== Angiotensinogen (ANGT), Salmo salar ==

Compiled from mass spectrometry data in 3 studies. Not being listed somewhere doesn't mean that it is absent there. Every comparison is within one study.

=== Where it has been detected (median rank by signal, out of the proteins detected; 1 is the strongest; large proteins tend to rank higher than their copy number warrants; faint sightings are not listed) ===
blood plasma | #45 of 370 (1 study)
blood serum | #60 of 440 (1 study)
pituitary gland | #1900 of 9400 (1 study)
telencephalon | #4000 of 9700 (1 study)
medulla oblongata | #4600 of 9100 (1 study)
cerebellum | #5400 of 9300 (1 study)
optic tectum | #5500 of 9400 (1 study)